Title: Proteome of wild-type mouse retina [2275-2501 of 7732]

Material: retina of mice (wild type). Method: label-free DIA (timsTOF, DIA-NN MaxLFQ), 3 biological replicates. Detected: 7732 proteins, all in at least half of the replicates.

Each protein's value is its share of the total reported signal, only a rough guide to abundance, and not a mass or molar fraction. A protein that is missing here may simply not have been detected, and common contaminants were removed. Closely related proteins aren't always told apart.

rank,gene,accession,description,abundance (ppm)
2275,Thoc6,Q5U4D9,THO complex subunit 6 homolog,64
2276,Eif3l,Q8QZY1,Eukaryotic translation initiation factor 3 subunit L,64
2277,Des,P31001,Desmin,64
2278,Acadsb,Q9DBL1,"Short/branched chain specific acyl-CoA dehydrogenase, mitochondrial",64
2279,Arih1,Q9Z1K5,E3 ubiquitin-protein ligase ARIH1,63
2280,Nup93,Q8BJ71,Nuclear pore complex protein Nup93,63
2281,Mfn2,Q80U63,Mitofusin-2,63
2282,Mgll,O35678,Monoglyceride lipase,63
2283,Cryga,P04345,Gamma-crystallin A,63
2284,Max,P28574,Protein max,63
2285,Ccdc47,Q9D024,PAT complex subunit CCDC47,63
2286,Gfus,P23591,GDP-L-fucose synthase,63
2287,Arxes1/Arxes2,C0HK79,Adipocyte-related X-chromosome expressed sequence 1,63
2288,Pak3,Q61036,Serine/threonine-protein kinase PAK 3,63
2289,Hexim1,Q8R409,Protein HEXIM1,63
2290,Abi2,P62484,Abl interactor 2,63
2291,Tbcc,Q8VCN9,Tubulin-specific chaperone C,63
2292,Nherf2,Q9JHL1,Na(+)/H(+) exchange regulatory cofactor NHE-RF2,63
2293,Fam120c,Q8C3F2,Constitutive coactivator of PPAR-gamma-like protein 2,63
2294,Kif1a,P33173,Kinesin-like protein KIF1A,63
2295,Cox4i2,Q91W29,"Cytochrome c oxidase subunit 4 isoform 2, mitochondrial",63
2296,Pde4d,Q01063,"3',5'-cyclic-AMP phosphodiesterase 4D",63
2297,Lap3,Q9CPY7,Cytosol aminopeptidase,63
2298,Psme3ip1,Q91WE2,PSME3-interacting protein,63
2299,Dip2b,Q3UH60,Disco-interacting protein 2 homolog B,63
2300,Ctnnd2,O35927,Catenin delta-2,63
2301,Terf2,O35144,Telomeric repeat-binding factor 2,63
2302,Clic6,Q8BHB9,Chloride intracellular channel protein 6,63
2303,Phc2,Q9QWH1,Polyhomeotic-like protein 2,63
2304,Prpf6,Q91YR7,Pre-mRNA-processing factor 6,63
2305,Erg28,Q9ERY9,Ergosterol biosynthetic protein 28 homolog,63
2306,Slc12a2,P55012,Solute carrier family 12 member 2,63
2307,Oga,Q9EQQ9,Protein O-GlcNAcase,62
2308,Gale,Q8R059,UDP-glucose 4-epimerase,62
2309,Huwe1,Q7TMY8,E3 ubiquitin-protein ligase HUWE1,62
2310,Rbpms,Q9WVB0,RNA-binding protein with multiple splicing,62
2311,Cstf2,Q8BIQ5,Cleavage stimulation factor subunit 2,62
2312,Vti1a,O89116,Vesicle transport through interaction with t-SNAREs homolog 1A,62
2313,Mtfp1,Q9CRB8,Mitochondrial fission process protein 1,62
2314,Megf10,Q6DIB5,Multiple epidermal growth factor-like domains protein 10,62
2315,Bcl9,Q9D219,B-cell CLL/lymphoma 9 protein,62
2316,Cbr4,Q91VT4,3-oxoacyl-[acyl-carrier-protein] reductase,62
2317,Caap1,Q8VDY9,Caspase activity and apoptosis inhibitor 1,62
2318,Col5a1,O88207,Collagen alpha-1(V) chain,62
2319,Ranbp2,Q9ERU9,E3 SUMO-protein ligase RanBP2,62
2320,Slc7a14,Q8BXR1,Solute carrier family 7 member 14,62
2321,Mbd3,Q9Z2D8,Methyl-CpG-binding domain protein 3,62
2322,Hcn3,O88705,Potassium/sodium hyperpolarization-activated cyclic nucleotide-gated channel 3,62
2323,Lrba,Q9ESE1,Lipopolysaccharide-responsive and beige-like anchor protein,62
2324,Nudcd1,Q6PIP5,NudC domain-containing protein 1,62
2325,Hmgcl,P38060,"Hydroxymethylglutaryl-CoA lyase, mitochondrial",62
2326,Ap3s1,Q9DCR2,AP-3 complex subunit sigma-1,62
2327,Stard10,Q9JMD3,START domain-containing protein 10,62
2328,Lemd3,Q9WU40,Inner nuclear membrane protein Man1,62
2329,Chlsn,Q9CXL3,Cholesin,62
2330,Gapvd1,Q6PAR5,GTPase-activating protein and VPS9 domain-containing protein 1,62
2331,Rnf2,Q9CQJ4,E3 ubiquitin-protein ligase RING2,62
2332,Rtbdn,Q8QZY4,Retbindin,62
2333,Src,P05480,Proto-oncogene tyrosine-protein kinase Src,61
2334,Engase,Q8BX80,Cytosolic endo-beta-N-acetylglucosaminidase,61
2335,Cntfr,O88507,Ciliary neurotrophic factor receptor subunit alpha,61
2336,Iqsec3,Q3TES0,IQ motif and SEC7 domain-containing protein 3,61
2337,Aven,Q9D9K3,Cell death regulator Aven,61
2338,Flywch2,Q9CQE9,FLYWCH family member 2,61
2339,Psmd14,O35593,26S proteasome non-ATPase regulatory subunit 14,61
2340,Hpf1,Q8CFE2,Histone PARylation factor 1,61
2341,Wdr13,Q91V09,WD repeat-containing protein 13,61
2342,Prkcb,P68404,Protein kinase C beta type,61
2343,Tbc1d7,Q9D0K0,TBC1 domain family member 7,61
2344,Grm6,Q5NCH9,Metabotropic glutamate receptor 6,61
2345,Syt2,P46097,Synaptotagmin-2,61
2346,Nlgn3,Q8BYM5,Neuroligin-3,61
2347,Prepl,Q8C167,Prolyl endopeptidase-like,61
2348,Mmut,P16332,"Methylmalonyl-CoA mutase, mitochondrial",61
2349,Ssr4,Q62186,Translocon-associated protein subunit delta,61
2350,Calcoco1,Q8CGU1,Calcium-binding and coiled-coil domain-containing protein 1,61
2351,Clcn3,P51791,H(+)/Cl(-) exchange transporter 3,61
2352,Fbxo22,Q78JE5,F-box only protein 22,61
2353,Myl1,P05977,"Myosin light chain 1/3, skeletal muscle isoform",61
2354,Ssrp1,Q08943,FACT complex subunit SSRP1,61
2355,Emc10,Q3TAS6,ER membrane protein complex subunit 10,61
2356,Vmp1,Q99KU0,Vacuole membrane protein 1,61
2357,Gdap1l1,Q8VE33,Ganglioside-induced differentiation-associated protein 1-like 1,61
2358,Elac2,Q80Y81,Zinc phosphodiesterase ELAC protein 2,60
2359,Fam171b,Q14CH0,Protein FAM171B,60
2360,Smim8,Q9CQQ0,Small integral membrane protein 8,60
2361,Poldip3,Q8BG81,Polymerase delta-interacting protein 3,60
2362,Ilk,O55222,Scaffold protein ILK,60
2363,Lin7b,O88951,Protein lin-7 homolog B,60
2364,Prkra,Q9WTX2,Interferon-inducible double-stranded RNA-dependent protein kinase activator A,60
2365,Fbll1,Q80WS3,RNA 2'-O-methyltransferase FBLL1,60
2366,Zfand1,Q8BFR6,AN1-type zinc finger protein 1,60
2367,Ablim2,Q8BL65,Actin-binding LIM protein 2,60
2368,Vcam1,P29533,Vascular cell adhesion protein 1,60
2369,Opa3,Q505D7,Optic atrophy 3 protein homolog,60
2370,Pam16,Q9CQV1,Mitochondrial import inner membrane translocase subunit TIM16,60
2371,Entpd2,O55026,Ectonucleoside triphosphate diphosphohydrolase 2,60
2372,Selenoh,Q3UQA7,Selenoprotein H,60
2373,Bicd2,Q921C5,Protein bicaudal D homolog 2,60
2374,Copg1,Q9QZE5,Coatomer subunit gamma-1,60
2375,Psme2,P97372,Proteasome activator complex subunit 2,60
2376,Kpna3,O35344,Importin subunit alpha-4,60
2377,Bhlhe41,Q99PV5,Class E basic helix-loop-helix protein 41,60
2378,Eif3e,P60229,Eukaryotic translation initiation factor 3 subunit E,60
2379,Snap47,Q8R570,Synaptosomal-associated protein 47,60
2380,Nup58,Q8R332,Nucleoporin p58/p45,60
2381,Acaca,Q5SWU9,Acetyl-CoA carboxylase 1,60
2382,Serinc1,Q9QZI8,Serine incorporator 1,59
2383,Pi4ka,E9Q3L2,Phosphatidylinositol 4-kinase alpha,59
2384,Enoph1,Q8BGB7,Enolase-phosphatase E1,59
2385,Ntmt1,Q8R2U4,N-terminal Xaa-Pro-Lys N-methyltransferase 1,59
2386,Usp14,Q9JMA1,Ubiquitin carboxyl-terminal hydrolase 14,59
2387,Znf428,Q8C1M2,Zinc finger protein 428,59
2388,Abhd16a,Q9Z1Q2,Phosphatidylserine lipase ABHD16A,59
2389,Stxbp5,Q8K400,Syntaxin-binding protein 5,59
2390,Bpgm,P15327,Bisphosphoglycerate mutase,59
2391,Cav1,P49817,Caveolin-1,59
2392,Camk2g,Q923T9,Calcium/calmodulin-dependent protein kinase type II subunit gamma,59
2393,Cutc,Q9D8X1,Copper homeostasis protein cutC homolog,59
2394,Tbk1,Q9WUN2,Serine/threonine-protein kinase TBK1,59
2395,Wipi1,Q8R3E3,WD repeat domain phosphoinositide-interacting protein 1,59
2396,Stau1,Q9Z108,Double-stranded RNA-binding protein Staufen homolog 1,59
2397,Sf3b6,P59708,Splicing factor 3B subunit 6,59
2398,Nenf,Q9CQ45,Neudesin,59
2399,Tsfm,Q9CZR8,"Elongation factor Ts, mitochondrial",59
2400,Tmem237,Q3V0J1,Transmembrane protein 237,59
2401,Lrrc4b,P0C192,Leucine-rich repeat-containing protein 4B,59
2402,Vps26a,P40336,Vacuolar protein sorting-associated protein 26A,59
2403,Dct,P29812,L-dopachrome tautomerase,59
2404,Arfip1,G5E8V9,Arfaptin-1,59
2405,Atad3a,Q925I1,ATPase family AAA domain-containing protein 3A,59
2406,Q9D937,Q9D937,Uncharacterized protein C11orf98 homolog,58
2407,Uck1,P52623,Uridine-cytidine kinase 1,58
2408,Polr2i,P60898,DNA-directed RNA polymerase II subunit RPB9,58
2409,Tpmt,O55060,Thiopurine S-methyltransferase,58
2410,Ubr5,Q80TP3,E3 ubiquitin-protein ligase UBR5,58
2411,Mtx1,P47802,Metaxin-1,58
2412,Pdcd6,P12815,Programmed cell death protein 6,58
2413,Exosc6,Q8BTW3,Exosome complex component MTR3,58
2414,Tomm34,Q9CYG7,Mitochondrial import receptor subunit TOM34,58
2415,Clic4,Q9QYB1,Chloride intracellular channel protein 4,58
2416,Smarcd1,Q61466,SWI/SNF-related matrix-associated actin-dependent regulator of chromatin subfamily D member 1,58
2417,Rbm26,Q6NZN0,RNA-binding protein 26,58
2418,Lrpprc,Q6PB66,"Leucine-rich PPR motif-containing protein, mitochondrial",58
2419,Epb41l1,Q9Z2H5,Band 4.1-like protein 1,58
2420,Smarcb1,Q9Z0H3,SWI/SNF-related matrix-associated actin-dependent regulator of chromatin subfamily B member 1,58
2421,Cherp,Q8CGZ0,Calcium homeostasis endoplasmic reticulum protein,58
2422,Pgm3,Q9CYR6,Phosphoacetylglucosamine mutase,58
2423,Ighg1,P01868,Ig gamma-1 chain C region secreted form,58
2424,Tmx3,Q8BXZ1,Protein disulfide-isomerase TMX3,58
2425,Znf638,Q61464,Zinc finger protein 638,58
2426,Thoc2,B1AZI6,THO complex subunit 2,58
2427,Tmem161b,Q8C2L6,Transmembrane protein 161B,58
2428,Srpk2,O54781,SRSF protein kinase 2,58
2429,Commd10,Q8JZY2,COMM domain-containing protein 10,58
2430,Sema4a,Q62178,Semaphorin-4A,58
2431,Mia3,Q8BI84,Transport and Golgi organization protein 1 homolog,58
2432,Gabra3,P26049,Gamma-aminobutyric acid receptor subunit alpha-3,57
2433,Mthfd1,Q922D8,"C-1-tetrahydrofolate synthase, cytoplasmic",57
2434,Tmcc2,Q80W04,Transmembrane and coiled-coil domains protein 2,57
2435,Brsk1,Q5RJI5,Serine/threonine-protein kinase BRSK1,57
2436,Timm22,Q9CQ85,Mitochondrial import inner membrane translocase subunit Tim22,57
2437,Hspa2,P17156,Heat shock-related 70 kDa protein 2,57
2438,Nudt14,Q9D142,Uridine diphosphate glucose pyrophosphatase NUDT14,57
2439,Bbs2,Q9CWF6,BBSome complex member BBS2,57
2440,Inpp5a,Q7TNC9,Inositol polyphosphate-5-phosphatase A,57
2441,Abcb1a,P21447,ATP-dependent translocase ABCB1,57
2442,Plec,Q9QXS1,Plectin,57
2443,Eif4g2,Q62448,Eukaryotic translation initiation factor 4 gamma 2,57
2444,Elp3,Q9CZX0,Elongator complex protein 3,57
2445,Ppp1r1a,Q9ERT9,Protein phosphatase 1 regulatory subunit 1A,57
2446,Aplp2,Q06335,Amyloid beta precursor like protein 2,57
2447,Nudt4,Q8R2U6,Diphosphoinositol polyphosphate phosphohydrolase 2,57
2448,Fxr2,Q9WVR4,RNA-binding protein FXR2,57
2449,Frrs1l,B1AXV0,DOMON domain-containing protein FRRS1L,57
2450,Rab3gap2,Q8BMG7,Rab3 GTPase-activating protein non-catalytic subunit,57
2451,Rpa1,Q8VEE4,Replication protein A 70 kDa DNA-binding subunit,57
2452,Mrrf,Q9D6S7,"Ribosome-recycling factor, mitochondrial",57
2453,Cyth3,O08967,Cytohesin-3,57
2454,Vwa5a,Q99KC8,von Willebrand factor A domain-containing protein 5A,57
2455,Cpped1,Q8BFS6,Serine/threonine-protein phosphatase CPPED1,57
2456,Pdcd4,Q61823,Programmed cell death protein 4,57
2457,Plaa,P27612,Phospholipase A-2-activating protein,57
2458,Pds5b,Q4VA53,Sister chromatid cohesion protein PDS5 homolog B,57
2459,Phf24,Q80TL4,PHD finger protein 24,57
2460,Dlgap4,B1AZP2,Disks large-associated protein 4,57
2461,Bles03,Q8VD62,UPF0696 protein C11orf68 homolog,57
2462,Tbl2,Q9R099,Transducin beta-like protein 2,57
2463,Pbx1,P41778,Pre-B-cell leukemia transcription factor 1,57
2464,Timm9,Q9WV98,Mitochondrial import inner membrane translocase subunit Tim9,56
2465,Git1,Q68FF6,ARF GTPase-activating protein GIT1,56
2466,Sphkap,Q6NSW3,A-kinase anchor protein SPHKAP,56
2467,Cul4b,A2A432,Cullin-4B,56
2468,Nelfe,P19426,Negative elongation factor E,56
2469,Snx25,Q3ZT31,Sorting nexin-25,56
2470,Itsn1,Q9Z0R4,Intersectin-1,56
2471,Mybbp1a,Q7TPV4,Myb-binding protein 1A,56
2472,D8Ertd738e,Q8R1F0,Leydig cell tumor 10 kDa protein homolog,56
2473,Cdv3,Q4VAA2,Protein CDV3,56
2474,Clpp,O88696,"ATP-dependent Clp protease proteolytic subunit, mitochondrial",56
2475,Klc3,Q91W40,Kinesin light chain 3,56
2476,Golga2,Q921M4,Golgin subfamily A member 2,56
2477,Itfg1,Q99KW9,T-cell immunomodulatory protein,56
2478,Yrdc,Q3U5F4,Threonylcarbamoyl-AMP synthase,56
2479,Znf740,Q6NZQ6,Zinc finger protein 740,56
2480,Custos,Q3UY34,Protein CUSTOS,56
2481,Chmp3,Q9CQ10,Charged multivesicular body protein 3,56
2482,Akap8,Q9DBR0,A-kinase anchor protein 8,56
2483,Tatdn1,Q6P8M1,Deoxyribonuclease TATDN1,56
2484,Tm9sf3,Q9ET30,Transmembrane 9 superfamily member 3,56
2485,Arfgap1,Q9EPJ9,ADP-ribosylation factor GTPase-activating protein 1,56
2486,Dpm1,O70152,Dolichol-phosphate mannosyltransferase subunit 1,56
2487,Jup,Q02257,Junction plakoglobin,56
2488,Pi4kb,Q8BKC8,Phosphatidylinositol 4-kinase beta,55
2489,Zscan26,Q5RJ54,Zinc finger and SCAN domain-containing protein 26,55
2490,Bcam,Q9R069,Basal cell adhesion molecule,55
2491,Exog,Q8C163,"Nuclease EXOG, mitochondrial",55
2492,Hibch,Q8QZS1,"3-hydroxyisobutyryl-CoA hydrolase, mitochondrial",55
2493,Gdap1,O88741,Ganglioside-induced differentiation-associated protein 1,55
2494,Atic,Q9CWJ9,Bifunctional purine biosynthesis protein ATIC,55
2495,Snx27,Q3UHD6,Sorting nexin-27,55
2496,Tdrd7,Q8K1H1,Tudor domain-containing protein 7,55
2497,Eef1e1,Q9D1M4,Eukaryotic translation elongation factor 1 epsilon-1,55
2498,Hpcal1,P62748,Hippocalcin-like protein 1,55
2499,Rab8b,P61028,Ras-related protein Rab-8B,55
2500,Cisd3,B1AR13,"CDGSH iron-sulfur domain-containing protein 3, mitochondrial",55
2501,Rcc2,Q8BK67,Protein RCC2,55